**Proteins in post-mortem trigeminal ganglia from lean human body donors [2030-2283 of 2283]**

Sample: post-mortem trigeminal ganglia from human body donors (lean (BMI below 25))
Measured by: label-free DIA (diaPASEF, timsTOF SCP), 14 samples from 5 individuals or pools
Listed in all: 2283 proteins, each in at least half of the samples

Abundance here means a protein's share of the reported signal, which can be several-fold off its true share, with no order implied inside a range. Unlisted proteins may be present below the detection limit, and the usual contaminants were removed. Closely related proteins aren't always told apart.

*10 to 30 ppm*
AP2-associated protein kinase 1 (AAK1); Alanine--tRNA ligase, mitochondrial (AARS2); ATP-binding cassette sub-family A member 2 (ABCA2); ATP-binding cassette sub-family F member 1 (ABCF1); ATP-binding cassette sub-family F member 3 (ABCF3); Acetyl-CoA carboxylase 1 (ACACA); Complex I assembly factor ACAD9, mitochondrial (ACAD9); Acylphosphatase-1 (ACYP1); ADAMTS-like protein 1 (ADAMTSL1); Adenylosuccinate lyase (ADSL); Mitochondrial 10-formyltetrahydrofolate dehydrogenase (ALDH1L2); Amphiphysin (AMPH); Angiopoietin-related protein 5 (ANGPTL5); Angiopoietin-related protein 7 (ANGPTL7); AP-1 complex subunit gamma-1 (AP1G1); AP-3 complex subunit beta-1 (AP3B1); MICOS complex subunit MIC27 (APOOL); Alpha-tubulin N-acetyltransferase 1 (ATAT1); Plasma membrane calcium-transporting ATPase 1 (ATP2B1); ATP synthase mitochondrial F1 complex assembly factor 2 (ATPAF2); BLOC-1-related complex subunit 7 (BORCS7).
Uncharacterized protein C1orf198 (C1orf198); Cullin-associated NEDD8-dissociated protein 2 (CAND2); PAT complex subunit CCDC47 (CCDC47); Copper chaperone for superoxide dismutase (CCS); ADP-ribosyl cyclase/cyclic ADP-ribose hydrolase 1 (CD38); CD99 antigen (CD99); Charged multivesicular body protein 4a (CHMP4A); Anamorsin (CIAPIN1); C-type lectin domain family 11 member A (CLEC11A); Protein canopy homolog 4 (CNPY4); Collagen alpha-1(XI) chain (COL11A1); Cartilage oligomeric matrix protein (COMP); COP9 signalosome complex subunit 8 (COPS8); Atypical kinase COQ8A, mitochondrial (COQ8A); Complexin-2 (CPLX2); Carboxypeptidase M (CPM); Copine-4 (CPNE4); Protein cereblon (CRBN); Cold shock domain-containing protein E1 (CSDE1); Tyrosine-protein kinase CSK (CSK); Casein kinase I isoform delta (CSNK1D/CSNK1E).
Cullin-4A (CUL4A); CYFIP-related Rac1 interactor B (CYRIB); Dephospho-CoA kinase domain-containing protein (DCAKD); Serine/threonine-protein kinase DCLK2 (DCLK2); ATP-dependent RNA helicase DDX19A (DDX19A/DDX19B); ATP-dependent RNA helicase DHX30 (DHX30); Auxilin (DNAJC6); DnaJ homolog subfamily C member 7 (DNAJC7); Protein dpy-30 homolog (DPY30); Cytoplasmic dynein 1 intermediate chain 1 (DYNC1I1); Enoyl-CoA delta isomerase 2 (ECI2); Eukaryotic translation initiation factor 1A, Y-chromosomal (EIF1AY/EIF1AX); Eukaryotic translation initiation factor 3 subunit J (EIF3J); Echinoderm microtubule-associated protein-like 1 (EML1); Echinoderm microtubule-associated protein-like 4 (EML4); Laforin (EPM2A); Epsin-2 (EPN2); Electron transfer flavoprotein-ubiquinone oxidoreductase, mitochondrial (ETFDH); Exocyst complex component 3 (EXOC3); Constitutive coactivator of PPAR-gamma-like protein 1 (FAM120A); Protein FAM98B (FAM98B).
Fructose-1,6-bisphosphatase 1 (FBP1); F-BAR and double SH3 domains protein 1 (FCHSD1); Farnesyl pyrophosphate synthase (FDPS); Protein flightless-1 homolog (FLII); Fibronectin type III and SPRY domain-containing protein 1 (FSD1); FSD1-like protein (FSD1L); RNA-binding protein FXR1 (FXR1); FYVE and coiled-coil domain-containing protein 1 (FYCO1); Lysosomal alpha-glucosidase (GAA); Glutamine amidotransferase-like class 1 domain-containing protein 3, mitochondrial (GATD3); Glutamine--fructose-6-phosphate aminotransferase [isomerizing] 1 (GFPT1); GDP-L-fucose synthase (GFUS); ADP-ribosylation factor-binding protein GGA1 (GGA1); Glutaminase kidney isoform, mitochondrial (GLS); Golgi pH regulator A (GPR89A/GPR89B); G-protein coupled receptor family C group 5 member B (GPRC5B); Maleylacetoacetate isomerase (GSTZ1); Guanylate kinase (GUK1); HBS1-like protein (HBS1L); Haloacid dehalogenase-like hydrolase domain-containing 5 (HDHD5); Huntingtin-interacting protein 1 (HIP1).
Heme oxygenase 1 (HMOX1); Iron-sulfur cluster assembly factor IBA57, mitochondrial (IBA57); Insulin-degrading enzyme (IDE); Inositol polyphosphate-4-phosphatase type I A (INPP4A); IQ motif and SEC7 domain-containing protein 1 (IQSEC1); IST1 homolog (IST1); Inositol 1,4,5-trisphosphate-gated calcium channel ITPR2 (ITPR2); Kinesin light chain 2 (KLC2); L-2-hydroxyglutarate dehydrogenase, mitochondrial (L2HGDH); Serine beta-lactamase-like protein LACTB, mitochondrial (LACTB); Laminin subunit alpha-1 (LAMA1); LanC-like protein 3 (LANCL3); La-related protein 1 (LARP1); Galectin-8 (LGALS8); Leucine-rich glioma-inactivated protein 1 (LGI1); Hormone-sensitive lipase (LIPE); E3 ubiquitin-protein ligase LRSAM1 (LRSAM1); Lymphatic vessel endothelial hyaluronic acid receptor 1 (LYVE1); Mitogen-activated protein kinase kinase kinase kinase 4 (MAP4K4); MAP7 domain-containing protein 2 (MAP7D2); Methionine--tRNA ligase, cytoplasmic (MARS1).
Methylcrotonoyl-CoA carboxylase subunit alpha, mitochondrial (MCCC1); Calcium uniporter protein, mitochondrial (MCU); Magnesium-dependent phosphatase 1 (MDP1); Enoyl-[acyl-carrier-protein] reductase, mitochondrial (MECR); Mesoderm-specific transcript homolog protein (MEST); Mitofusin-2 (MFN2); Matrix metalloproteinase-9 (MMP9); Large ribosomal subunit protein mL62 (MRPL58); Microtubule cross-linking factor 3 (MTCL3); Mitochondrial fission regulator 1-like (MTFR1L); Serine/threonine-protein kinase mTOR (MTOR); Unconventional myosin-Va (MYO5A); NEDD8-activating enzyme E1 regulatory subunit (NAE1); NAD(P)H-hydrate epimerase (NAXE); Neutral cholesterol ester hydrolase 1 (NCEH1); NADH dehydrogenase [ubiquinone] 1 beta subcomplex subunit 5, mitochondrial (NDUFB5); NFU1 iron-sulfur cluster scaffold homolog, mitochondrial (NFU1); Nucleolar protein 3 (NOL3); Nucleolar protein 56 (NOP56); NudC domain-containing protein 3 (NUDCD3); Nuclear pore complex protein Nup155 (NUP155).
Noelin (OLFM1); Bifunctional phosphoribosylaminoimidazole carboxylase/phosphoribosylaminoimidazole succinocarboxamide synthetase (PAICS); Programmed cell death protein 10 (PDCD10); Platelet endothelial cell adhesion molecule (PECAM1); Xaa-Pro dipeptidase (PEPD); Phosphoribosylformylglycinamidine synthase (PFAS); Glycerol-3-phosphate phosphatase (PGP); 14 kDa phosphohistidine phosphatase (PHPT1); Phytanoyl-CoA hydroxylase-interacting protein-like (PHYHIPL); Peptidyl-prolyl cis-trans isomerase NIMA-interacting 4 (PIN4); Phosphatidylinositol 5-phosphate 4-kinase type-2 beta (PIP4K2B); Phosphatidylinositol transfer protein beta isoform (PITPNB); Pleckstrin homology domain-containing family A member 6 (PLEKHA6); Podocalyxin (PODXL); Serum paraoxonase/arylesterase 1 (PON1); Phosphopantothenate--cysteine ligase (PPCS); Peptidyl-prolyl cis-trans isomerase-like 1 (PPIL1); Protein phosphatase 1 regulatory subunit 12B (PPP1R12B); Protein phosphatase 1 regulatory subunit 12C (PPP1R12C); Neurabin-2 (PPP1R9B); Calcineurin subunit B type 1 (PPP3R1).
Prolyl endopeptidase-like (PREPL); cAMP-dependent protein kinase type II-beta regulatory subunit (PRKAR2B); Pre-mRNA-processing factor 19 (PRPF19); 26S proteasome non-ATPase regulatory subunit 9 (PSMD9); Prostaglandin E synthase 3 (PTGES3); Queuine tRNA-ribosyltransferase catalytic subunit 1 (QTRT1); Rab3 GTPase-activating protein non-catalytic subunit (RAB3GAP2); RNA-binding protein 8A (RBM8A); Retinol dehydrogenase 11 (RDH11); Replication protein A 32 kDa subunit (RPA2); Large ribosomal subunit protein uL22 (RPL17); Epimerase family protein SDR39U1 (SDR39U1); Serine dehydratase-like (SDSL); Protein transport protein Sec24C (SEC24C); Semaphorin-3C (SEMA3C); Septin-5 (SEPTIN5); Serine hydroxymethyltransferase, cytosolic (SHMT1); Leucine-rich repeat protein SHOC-2 (SHOC2); Superkiller complex protein 3 (SKIC3); Tricarboxylate transport protein, mitochondrial (SLC25A1); ADP/ATP translocase 3 (SLC25A6).
SRA stem-loop-interacting RNA-binding protein, mitochondrial (SLIRP); Sarcolemmal membrane-associated protein (SLMAP); Cytospin-A (SPECC1L); Sequestosome-1 (SQSTM1); Single-stranded DNA-binding protein, mitochondrial (SSBP1); Cohesin subunit SA-1 (STAG1); Stromal interaction molecule 1 (STIM1); Syntaxin-2 (STX2); ATP-dependent RNA helicase SUPV3L1, mitochondrial (SUPV3L1); Synaptogyrin-2 (SYNGR2); Synaptopodin-2 (SYNPO2); Transport and Golgi organization protein 2 homolog (TANGO2); Tubulin-specific chaperone D (TBCD); Mitochondrial import inner membrane translocase subunit TIM44 (TIMM44); Transmembrane protein 65 (TMEM65); Trimethyllysine dioxygenase, mitochondrial (TMLHE); Thiol S-methyltransferase TMT1B (TMT1B); Transportin-3 (TNPO3); Tumor protein D52 (TPD52); Tripeptidyl-peptidase 2 (TPP2); Tubulin polymerization-promoting protein (TPPP).
Tumor necrosis factor receptor type 1-associated DEATH domain protein (TRADD); Trafficking protein particle complex subunit 4 (TRAPPC4); E3 ubiquitin-protein ligase TRIM36 (TRIM36); TSC22 domain family protein 4 (TSC22D4); Tetratricopeptide repeat protein 1 (TTC1); Tubulin--tyrosine ligase (TTL); Ubiquinol-cytochrome c reductase complex assembly factor 2 (UQCC2); Cytochrome b-c1 complex subunit 9 (UQCR10); Ubiquitin carboxyl-terminal hydrolase 11 (USP11); Vacuolar protein sorting-associated protein 29 (VPS29); Vacuolar protein sorting-associated protein 33A (VPS33A); Vacuolar protein sorting-associated protein 37C (VPS37C); Vacuolar protein sorting-associated protein 53 homolog (VPS53); Actin-binding protein WASF3 (WASF3); WD repeat-containing protein 37 (WDR37); WD repeat-containing protein 44 (WDR44); Serine/threonine-protein kinase WNK1 (WNK1); Abscission/NoCut checkpoint regulator (ZFYVE19).

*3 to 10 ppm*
ATP-binding cassette sub-family E member 1 (ABCE1); Ankyrin repeat domain-containing protein 29 (ANKRD29); MICOS complex subunit MIC26 (APOO); Amyloid-beta precursor protein (APP); Rho GTPase-activating protein 5 (ARHGAP5); Armadillo repeat-containing X-linked protein 3 (ARMCX3); Cell cycle exit and neuronal differentiation protein 1 (CEND1); Centrosomal protein of 170 kDa (CEP170); CAP-Gly domain-containing linker protein 1 (CLIP1); Ubiquinone biosynthesis monooxygenase COQ6, mitochondrial (COQ6); NADPH-dependent 3-demethoxyubiquinone 3-hydroxylase, mitochondrial (COQ7); Sterol 26-hydroxylase, mitochondrial (CYP27A1); Disheveled-associated activator of morphogenesis 2 (DAAM2); Diablo IAP-binding mitochondrial protein (DIABLO); Elongin-C (ELOC); Epsin-1 (EPN1); Fatty-acid amide hydrolase 1 (FAAH); Four and a half LIM domains protein 3 (FHL3); GMP reductase 1 (GMPR); Eukaryotic peptide chain release factor GTP-binding subunit ERF3A (GSPT1); 2-hydroxyacyl-CoA lyase 2 (ILVBL); Integrin beta-5 (ITGB5); Complex III assembly factor LYRM7 (LYRM7).
MAP kinase-activating death domain protein (MADD); Dolichyl-diphosphooligosaccharide--protein glycosyltransferase subunit MAGT1 (MAGT1); Serine/threonine-protein kinase MARK2 (MARK2); Methylthioribose-1-phosphate isomerase (MRI1); Small ribosomal subunit protein bS1m (MRPS28); Mevalonate kinase (MVK); Protein NDRG4 (NDRG4); NADH dehydrogenase [ubiquinone] 1 beta subcomplex subunit 3 (NDUFB3); Serine/threonine-protein phosphatase PGAM5, mitochondrial (PGAM5); Perilipin-1 (PLIN1); Protein phosphatase 1 regulatory subunit 12A (PPP1R12A); Serine/threonine-protein phosphatase 2A 56 kDa regulatory subunit alpha isoform (PPP2R5A); Small ribosomal subunit protein mS39 (PTCD3); Receptor-type tyrosine-protein phosphatase delta (PTPRD); Regucalcin (RGN); E3 ubiquitin-protein ligase RNF170 (RNF170); Sodium channel regulatory subunit beta-4 (SCN4B); Histone-lysine N-methyltransferase SETD7 (SETD7); NAD-dependent protein deacylase sirtuin-5, mitochondrial (SIRT5); Sortilin-related receptor (SORL1); Serrate RNA effector molecule homolog (SRRT); Serine/threonine-protein kinase TAO1 (TAOK1); Mitochondrial import inner membrane translocase subunit Tim10 (TIMM10).
Mechanosensitive cation channel TMEM63A (TMEM63A).